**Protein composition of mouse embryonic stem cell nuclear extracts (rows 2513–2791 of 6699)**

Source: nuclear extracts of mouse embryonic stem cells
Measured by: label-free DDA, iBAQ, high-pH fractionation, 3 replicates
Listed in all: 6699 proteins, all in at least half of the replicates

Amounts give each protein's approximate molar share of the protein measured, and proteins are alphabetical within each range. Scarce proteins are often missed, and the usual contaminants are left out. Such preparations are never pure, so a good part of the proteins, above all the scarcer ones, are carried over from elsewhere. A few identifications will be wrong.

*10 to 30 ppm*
Abhd12 (Lysophosphatidylserine lipase ABHD12): usual location: endoplasmic reticulum and mitochondrion; Abraxas1 (BRCA1-A complex subunit Abraxas 1): usual location: nucleus; Acat1 (Acetyl-CoA acetyltransferase, mitochondrial): usual location: mitochondrion; Acd (Adrenocortical dysplasia protein): usual location: nucleus and chromosome; Acot9 (Acyl-coenzyme A thioesterase 9, mitochondrial): usual location: mitochondrion; Actbl2 (Beta-actin-like protein 2): usual location: cytoplasm and cytoskeleton; Actr6 (Actin-related protein 6): usual location: cytoplasm and cytoskeleton; Ak1 (Adenylate kinase isoenzyme 1): usual location: cytoplasm; Ak2 (Adenylate kinase 2, mitochondrial): usual location: mitochondrion; Aldh3a2 (Aldehyde dehydrogenase family 3 member A2): usual location: membrane and microsome membrane; Alg3 (Dol-P-Man:Man(5)GlcNAc(2)-PP-Dol alpha-1,3-mannosyltransferase): usual location: endoplasmic reticulum; Anapc10 (Anaphase-promoting complex subunit 10); Anapc16 (Anaphase-promoting complex subunit 16): usual location: cytoplasm and nucleus; Anapc2 (Anaphase-promoting complex subunit 2); Ankrd11 (Ankyrin repeat domain-containing protein 11): usual location: nucleus; Ankrd17 (Ankyrin repeat domain-containing protein 17): usual location: cytoplasm and nucleus; Arhgap11a (Rho GTPase-activating protein 11A): usual location: nucleus; Arl14ep (ARL14 effector protein): usual location: cytoplasm; AU015836 (Mitochondrial intermembrane space import and assembly protein 40); Aurkc (Aurora kinase C): usual location: nucleus and chromosome; Babam1 (BRISC and BRCA1-A complex member 1): usual location: cytoplasm and nucleus; Bag1 (BAG family molecular chaperone regulator 1): usual location: nucleus and cytoplasm; Banp (Protein BANP): usual location: nucleus and cytoplasm; Bbx (HMG box transcription factor BBX): usual location: nucleus.
Bckdhb (2-oxoisovalerate dehydrogenase subunit beta, mitochondrial): usual location: mitochondrion; Bcl7a (B-cell CLL/lymphoma 7 protein family member A); Bdh1 (D-beta-hydroxybutyrate dehydrogenase, mitochondrial): usual location: mitochondrion; Bet1 (BET1 homolog): usual location: endoplasmic reticulum and Golgi; Brd1 (Bromodomain-containing protein 1): usual location: nucleus and chromosome; Brpf3 (Bromodomain and PHD finger-containing protein 3): usual location: nucleus; Cast (Calpastatin); Ccdc134 (Coiled-coil domain-containing protein 134): usual location: endoplasmic reticulum and secreted; Ccdc22 (Coiled-coil domain-containing protein 22): usual location: endosome and cytoplasm; Ccdc25 (Coiled-coil domain-containing protein 25): usual location: cell membrane and endomembrane system; Ccdc77 (Coiled-coil domain-containing protein 77); Cdc42ep4 (Cdc42 effector protein 4): usual location: endomembrane system and cytoplasm; Cdk13 (Cyclin-dependent kinase 13): usual location: nucleus; Cdkn2aipnl (CDKN2AIP N-terminal-like protein); Cdyl (Chromodomain Y-like protein): usual location: nucleus and chromosome; Cenpa (Histone H3-like centromeric protein A): usual location: nucleus and chromosome; Chchd1 (Small ribosomal subunit protein mS37): usual location: mitochondrion and nucleus; Chmp1b2 (Charged multivesicular body protein 1B2): usual location: cytoplasm and cytosol; Cit (Citron Rho-interacting kinase): usual location: cytoplasm; Ciz1 (CDKN1A interacting zinc finger protein 1); Clpb (Mitochondrial disaggregase): usual location: mitochondrion; Cnn1 (Calponin-1); Cops2 (COP9 signalosome complex subunit 2): usual location: cytoplasm and nucleus; Cops5 (COP9 signalosome complex subunit 5): usual location: cytoplasm and cytosol.
Cops8 (COP9 signalosome complex subunit 8): usual location: cytoplasm and nucleus; Cox20 (Cytochrome c oxidase assembly protein COX20, mitochondrial): usual location: mitochondrion; Cyb5r1 (NADH-cytochrome b5 reductase 1): usual location: membrane; D8Ertd738e (Leydig cell tumor 10 kDa protein homolog); Dapk3 (Death-associated protein kinase 3): usual location: nucleus and pml body; Dcp2 (m7GpppN-mRNA hydrolase): usual location: cytoplasm and p-body; Dctn6 (Dynactin subunit 6): usual location: cytoplasm and cytoskeleton; Ddi2 (Protein DDI1 homolog 2): usual location: cytoplasm and cytosol; Dhrs4 (Dehydrogenase/reductase SDR family member 4): usual location: peroxisome; Dhtkd1 (2-oxoadipate dehydrogenase complex component E1): usual location: mitochondrion; Dnttip1 (Deoxynucleotidyltransferase terminal-interacting protein 1): usual location: nucleus; Dock6 (Dedicator of cytokinesis protein 6): usual location: cytoplasm and perinuclear region; Eefsec (Selenocysteine-specific elongation factor): usual location: cytoplasm and nucleus; Eif2b2 (Translation initiation factor eIF2B subunit beta): usual location: cytoplasm and cytosol; Elf2 (ETS-related transcription factor Elf-2): usual location: nucleus; Eloa (Elongin-A): usual location: nucleus; Eloc (Elongin-C): usual location: nucleus; Elp3 (Elongator complex protein 3): usual location: cytoplasm and nucleus; Epc2 (Enhancer of polycomb homolog 2): usual location: nucleus; Epcam (Epithelial cell adhesion molecule): usual location: lateral cell membrane and cell junction; Erf (ETS domain-containing transcription factor ERF): usual location: nucleus; Ergic1 (Endoplasmic reticulum-Golgi intermediate compartment protein 1): usual location: endoplasmic reticulum and Golgi; Erlin1 (Erlin-1): usual location: endoplasmic reticulum; Exog (Nuclease EXOG, mitochondrial): usual location: mitochondrion.
Ezh1 (Histone-lysine N-methyltransferase EZH1): usual location: nucleus; Ezhip (EZH inhibitory protein): usual location: nucleus and cytoplasm; Fscn1 (Fascin): usual location: cytoplasm and cytosol; Fxyd6 (FXYD domain-containing ion transport regulator 6): usual location: cell membrane; Galnt2 (Polypeptide N-acetylgalactosaminyltransferase 2): usual location: Golgi and secreted; Gap43 (Neuromodulin): usual location: cell membrane and cell projection; Gk (Glycerol kinase): usual location: mitochondrion and nucleus; Gmfb (Glia maturation factor beta); Gna13 (Guanine nucleotide-binding protein subunit alpha-13): usual location: membrane and melanosome; Gng2 (Guanine nucleotide-binding protein G(I)/G(S)/G(O) subunit gamma-2): usual location: cell membrane; Golga3 (Golgin subfamily A member 3): usual location: cytoplasm and Golgi; Golga7 (Golgin subfamily A member 7): usual location: Golgi; Gorab (RAB6-interacting golgin): usual location: cytoplasm and Golgi; Grcc10 (Protein C10): usual location: cytoplasm; Grhl2 (Grainyhead-like protein 2 homolog): usual location: nucleus and membrane; Gtf2b (Transcription initiation factor IIB): usual location: nucleus and chromosome; Gtf2h2 (General transcription factor IIH subunit 2): usual location: nucleus; Gtf2h3 (General transcription factor IIH subunit 3): usual location: nucleus; Gtpbp1 (GTP-binding protein 1): usual location: cytoplasm; Haus1 (HAUS augmin-like complex subunit 1): usual location: cytoplasm and cytoskeleton; Hexb (Beta-hexosaminidase subunit beta): usual location: lysosome and cytoplasmic vesicle; Hip1r (Huntingtin-interacting protein 1-related protein): usual location: cytoplasm and perinuclear region; Hira (Protein HIRA): usual location: nucleus and pml body; Hltf (Helicase-like transcription factor): usual location: cytoplasm and nucleus.
Hspa1a/Hspa1b (Heat shock 70 kDa protein 1A): usual location: cytoplasm and nucleus; Idh2 (Isocitrate dehydrogenase [NADP], mitochondrial): usual location: mitochondrion; Iqgap3 (IQ motif containing GTPase activating protein 3); Itgb1 (Integrin beta-1): usual location: cell membrane and cell projection; Jade3 (Protein Jade-3); Jund (Transcription factor JunD): usual location: nucleus; Kdm4a (Lysine-specific demethylase 4A): usual location: nucleus; Kdm6a (Lysine-specific demethylase 6A): usual location: nucleus; Klf8 (Krueppel-like factor 8): usual location: nucleus; Larp4b (La-related protein 4B): usual location: cytoplasm and cytosol; Lcor (Ligand dependent nuclear receptor corepressor); Lemd2 (LEM domain-containing protein 2): usual location: nucleus and cytoplasm; Lias (Lipoyl synthase, mitochondrial): usual location: mitochondrion; Lpcat1 (Lysophosphatidylcholine acyltransferase 1): usual location: endoplasmic reticulum and Golgi; Lsm1 (U6 snRNA-associated Sm-like protein LSm1): usual location: cytoplasm and p-body; Maco1 (Macoilin): usual location: rough endoplasmic reticulum membrane and nucleus; Marcksl1 (MARCKS-related protein): usual location: cytoplasm and cytoskeleton; Med10 (Mediator of RNA polymerase II transcription subunit 10): usual location: nucleus; Med18 (Mediator of RNA polymerase II transcription subunit 18): usual location: nucleus; Mllt10 (Protein AF-10): usual location: nucleus; Mprip (Myosin phosphatase Rho-interacting protein); Mrpl17 (Large ribosomal subunit protein bL17m): usual location: mitochondrion; Mrpl4 (Large ribosomal subunit protein uL4m): usual location: mitochondrion; Mrpl44 (Large ribosomal subunit protein mL44): usual location: mitochondrion.
Mrps12 (Small ribosomal subunit protein uS12m): usual location: mitochondrion; Mrps33 (Small ribosomal subunit protein mS33): usual location: mitochondrion; Mtarc2 (Mitochondrial amidoxime reducing component 2): usual location: mitochondrion and peroxisome; Mtnd4 (NADH-ubiquinone oxidoreductase chain 4): usual location: mitochondrion; Myadm (Myeloid-associated differentiation marker): usual location: membrane; Myo18a (Unconventional myosin-XVIIIa): usual location: Golgi and cytoplasm; Mzt2 (Mitotic-spindle organizing protein 2): usual location: cytoplasm and cytoskeleton; Naa35 (N-alpha-acetyltransferase 35, NatC auxiliary subunit): usual location: cytoplasm; Nabp2 (SOSS complex subunit B1): usual location: nucleus; Napg (Gamma-soluble NSF attachment protein): usual location: membrane and Golgi; Nckap1 (Nck-associated protein 1): usual location: cell membrane and cell projection; Ncoa3 (Nuclear receptor coactivator 3): usual location: cytoplasm and nucleus; Ncor2 (Nuclear receptor corepressor 2); Ndufa11 (NADH dehydrogenase [ubiquinone] 1 alpha subcomplex subunit 11): usual location: mitochondrion; Ndufb7 (NADH dehydrogenase [ubiquinone] 1 beta subcomplex subunit 7): usual location: mitochondrion; Nelfcd (Negative elongation factor D): usual location: nucleus; Nherf2 (Na(+)/H(+) exchange regulatory cofactor NHE-RF2): usual location: endomembrane system and nucleus; Nmnat1 (Nicotinamide/nicotinic acid mononucleotide adenylyltransferase 1): usual location: nucleus and cytoplasm; Nova2 (RNA-binding protein Nova-2): usual location: nucleus; Nr0b1 (Nuclear receptor subfamily 0 group B member 1): usual location: nucleus and cytoplasm; Nsmce1 (Non-structural maintenance of chromosomes element 1 homolog): usual location: nucleus and chromosome; Nt5dc2 (5'-nucleotidase domain containing 2); Ormdl2/Ormdl1 (ORM1-like protein 2): usual location: endoplasmic reticulum; Otx2 (Homeobox protein OTX2): usual location: nucleus.
Pdcd5 (Programmed cell death protein 5); Pet100 (Protein PET100 homolog, mitochondrial): usual location: membrane and mitochondrion; Pex3 (Peroxisomal biogenesis factor 3): usual location: peroxisome; Pfdn6 (Prefoldin subunit 6); Pfkl (ATP-dependent 6-phosphofructokinase, liver type): usual location: cytoplasm; Pfkp (ATP-dependent 6-phosphofructokinase, platelet type): usual location: cytoplasm; Phax (Phosphorylated adapter RNA export protein): usual location: nucleus and nucleoplasm; Phf8 (Histone lysine demethylase PHF8): usual location: nucleus and nucleolus; Pip4k2b (Phosphatidylinositol 5-phosphate 4-kinase type-2 beta): usual location: endoplasmic reticulum and cell membrane; Pitrm1 (Presequence protease, mitochondrial): usual location: mitochondrion; Plin3 (Perilipin-3): usual location: lipid droplet and endosome membrane; Pnpla6 (Patatin-like phospholipase domain-containing protein 6): usual location: endoplasmic reticulum; Poglut1 (Protein O-glucosyltransferase 1): usual location: endoplasmic reticulum; Pold2 (DNA polymerase delta subunit 2): usual location: nucleus; Poldip2 (Polymerase delta-interacting protein 2): usual location: mitochondrion and nucleus; Pole4 (DNA polymerase epsilon subunit 4): usual location: nucleus; Ppfia1 (Ppfia1 protein); Ppfibp1 (Liprin-beta-1): usual location: cytoplasm and cell cortex; Ppp1r21 (Protein phosphatase 1 regulatory subunit 21): usual location: early endosome; Ppp2r5d (Serine/threonine-protein phosphatase 2A 56 kDa regulatory subunit); Ppp4r2 (Serine/threonine-protein phosphatase 4 regulatory subunit 2): usual location: cytoplasm and cytoskeleton; Prdm10 (PR domain zinc finger protein 10): usual location: nucleus; Prdm2 (PR domain zinc finger protein 2); Prdx3 (Thioredoxin-dependent peroxide reductase, mitochondrial): usual location: mitochondrion and cytoplasm.
Prim2 (DNA primase large subunit); Psmb6 (Proteasome subunit beta type-6): usual location: cytoplasm and nucleus; Psmd14 (26S proteasome non-ATPase regulatory subunit 14); Ptpn2 (Tyrosine-protein phosphatase non-receptor type 2): usual location: endoplasmic reticulum and nucleus; Q9CQ90 (Uncharacterized protein C9orf85 homolog); Rab34 (Ras-related protein Rab-34): usual location: cytoplasm and Golgi; Rad54l (DNA repair and recombination protein RAD54-like): usual location: nucleus; Rala (Ras-related protein Ral-A): usual location: cell membrane and cleavage furrow; Rap2c (Ras-related protein Rap-2c): usual location: cytoplasm and recycling endosome membrane; Rbm12 (RNA-binding protein 12): usual location: nucleus; Rbm4 (RNA-binding protein 4): usual location: nucleus and nucleolus; Rbms2 (RNA-binding motif, single-stranded-interacting protein 2): usual location: nucleus; Rdh13 (Retinol dehydrogenase 13): usual location: mitochondrion; Recql5 (ATP-dependent DNA helicase Q5): usual location: nucleus and nucleoplasm; Rnaseh2a (Ribonuclease H2 subunit A): usual location: nucleus; Rnf138 (E3 ubiquitin-protein ligase RNF138): usual location: chromosome; Rnf169 (E3 ubiquitin-protein ligase RNF169): usual location: chromosome and nucleus; Rngtt (mRNA-capping enzyme): usual location: nucleus; Rnmt (mRNA cap guanine-N(7) methyltransferase): usual location: nucleus; Rpap3 (RNA polymerase II-associated protein 3); Rprd1a (Regulation of nuclear pre-mRNA domain-containing protein 1A): usual location: nucleus; Rras2 (Ras-related protein R-Ras2): usual location: cell membrane and Golgi; Rreb1 (Ras-responsive element-binding protein 1): usual location: nucleus; Rrm1 (Ribonucleoside-diphosphate reductase large subunit): usual location: cytoplasm.
Rwdd1 (RWD domain-containing protein 1); Rxrb (Retinoic acid receptor RXR-beta): usual location: nucleus and cytoplasm; Sap25 (Histone deacetylase complex subunit SAP25): usual location: nucleus and cytoplasm; Sart3 (Spliceosome associated factor 3, U4/U6 recycling protein): usual location: nucleus and nucleoplasm; Sco2 (Protein SCO2 homolog, mitochondrial): usual location: mitochondrion; Scyl2 (SCY1-like protein 2): usual location: cytoplasmic vesicle and clathrin-coated vesicle; Sde2 (Splicing regulator SDE2): usual location: nucleus and cytoplasm; Sdf2 (Stromal cell-derived factor 2): usual location: secreted; Setd2 (Histone-lysine N-methyltransferase SETD2): usual location: nucleus and chromosome; Shroom2 (Protein Shroom2): usual location: apical cell membrane and cell junction; Slc20a2 (Sodium-dependent phosphate transporter 2): usual location: cell membrane and apical cell membrane; Slc25a22 (Mitochondrial glutamate carrier 1): usual location: mitochondrion; Slc35e1 (Solute carrier family 35 member E1): usual location: membrane; Slc35f2 (Solute carrier family 35 member F2): usual location: membrane; Slc38a2 (Sodium-coupled neutral amino acid symporter 2): usual location: cell membrane; Smad2 (Mothers against decapentaplegic homolog 2): usual location: cytoplasm and nucleus; Smap1 (Stromal membrane-associated protein 1): usual location: cell membrane; Smg7 (Nonsense-mediated mRNA decay factor SMG7): usual location: cytoplasm and nucleus; Snap47 (Synaptosomal-associated protein 47): usual location: endomembrane system and cytoplasm; Spc24 (Kinetochore protein Spc24): usual location: nucleus and chromosome; Spc25 (Kinetochore protein Spc25): usual location: nucleus and chromosome; Spdl1 (Protein Spindly): usual location: cytoplasm and cytoskeleton; Sptbn2 (Spectrin beta chain); Spty2d1 (Protein SPT2 homolog): usual location: nucleus and nucleolus.
Srp9 (Signal recognition particle 9 kDa protein): usual location: cytoplasm; Srprb (Signal recognition particle receptor subunit beta): usual location: endoplasmic reticulum; Stk10 (Serine/threonine-protein kinase 10): usual location: cell membrane; Stn1 (CST complex subunit STN1): usual location: nucleus and chromosome; Strn4 (Striatin-4): usual location: cytoplasm and membrane; Stub1 (E3 ubiquitin-protein ligase CHIP): usual location: cytoplasm and nucleus; Stx3 (Syntaxin-3): usual location: membrane and photoreceptor inner segment; Stx5 (Syntaxin-5): usual location: endoplasmic reticulum and Golgi; Stx7 (Syntaxin-7): usual location: early endosome membrane; Stxbp2 (Syntaxin-binding protein 2); Surf2 (Surfeit locus protein 2); Taf1c (TATA box-binding protein-associated factor RNA polymerase I subunit C): usual location: nucleus and nucleolus; Tagln3 (Transgelin-3); Tbc1d10b (TBC1 domain family member 10B): usual location: cytoplasm; Tcf3 (Transcription factor E2-alpha); Tet2 (Methylcytosine dioxygenase TET2): usual location: nucleus and chromosome; Tex30 (Testis-expressed protein 30); Tfb1m (Dimethyladenosine transferase 1, mitochondrial): usual location: mitochondrion; Thyn1 (Thymocyte nuclear protein 1): usual location: nucleus; Timm17b (Mitochondrial import inner membrane translocase subunit Tim17-B): usual location: mitochondrion; Timm9 (Mitochondrial import inner membrane translocase subunit Tim9): usual location: mitochondrion; Tm9sf4 (Transmembrane 9 superfamily member 4): usual location: membrane and Golgi; Tmbim6 (Bax inhibitor 1): usual location: endoplasmic reticulum; Tmed7 (Transmembrane emp24 domain-containing protein 7).
Tmem115 (Transmembrane protein 115): usual location: Golgi; Tmem126a (Transmembrane protein 126A): usual location: mitochondrion; Tmem165 (Putative divalent cation/proton antiporter TMEM165): usual location: Golgi; Tmem237 (Transmembrane protein 237): usual location: membrane and cell projection; Tnks1bp1 (182 kDa tankyrase-1-binding protein): usual location: nucleus and cytoplasm; Tollip (Toll-interacting protein): usual location: cytoplasm and endosome; Top3a (DNA topoisomerase 3-alpha): usual location: mitochondrion; Top3b (DNA topoisomerase 3-beta-1); Traip (E3 ubiquitin-protein ligase TRAIP): usual location: nucleus and nucleoplasm; Triobp (TRIO and F-actin-binding protein): usual location: nucleus and cytoplasm; Trip6 (Thyroid receptor-interacting protein 6): usual location: cytoplasm and cytoskeleton; Tusc3 (Dolichyl-diphosphooligosaccharide--protein glycosyltransferase subunit TUSC3): usual location: endoplasmic reticulum; Twf2 (Twinfilin-2): usual location: cytoplasm and cytoskeleton; Txn (Thioredoxin): usual location: nucleus and cytoplasm; Txnrd1 (Thioredoxin reductase 1, cytoplasmic): usual location: cytoplasm; Ube2d3/Ube2d2 (Ubiquitin-conjugating enzyme E2 D3): usual location: cell membrane and endosome membrane; Ube2k (Ubiquitin-conjugating enzyme E2 K): usual location: cytoplasm; Usp26 (Ubiquitin carboxyl-terminal hydrolase 26): usual location: nucleus and cytoplasm; Vac14 (Protein VAC14 homolog): usual location: endosome membrane and microsome membrane; Vamp8 (Vesicle-associated membrane protein 8): usual location: lysosome and late endosome membrane; Vat1 (Synaptic vesicle membrane protein VAT-1 homolog): usual location: cytoplasm and mitochondrion; Vps37c (Vacuolar protein sorting-associated protein 37C): usual location: late endosome membrane; Vrk2 (Serine/threonine-protein kinase VRK2): usual location: cytoplasm and endoplasmic reticulum; Wars1 (Tryptophan--tRNA ligase, cytoplasmic): usual location: cytoplasm.
Xpnpep3 (Xaa-Pro aminopeptidase 3): usual location: mitochondrion and cytoplasm; Yeats2 (YEATS domain-containing protein 2): usual location: nucleus; Zbtb2 (Zinc finger and BTB domain containing 2); Zcchc17 (Zinc finger CCHC domain-containing protein 17): usual location: nucleus and nucleolus; Zfp600 (Zinc finger protein 600); Zfp989 (Zinc finger protein 989); Zfp998 (Zinc finger protein 998); Zfpl1 (Zinc finger protein-like 1): usual location: Golgi; Zgpat (Zinc finger CCCH-type with G patch domain-containing protein): usual location: nucleus; Zmpste24 (CAAX prenyl protease 1 homolog): usual location: endoplasmic reticulum and nucleus; Zmym1 (Zinc finger, MYM domain containing 1); Znf263 (Zinc finger protein 263): usual location: nucleus; Znf280d (Zinc finger protein 280D): usual location: nucleus; Znf346 (Zinc finger protein 346): usual location: nucleus and nucleolus; Zscan26 (Zinc finger and SCAN domain-containing protein 26): usual location: nucleus.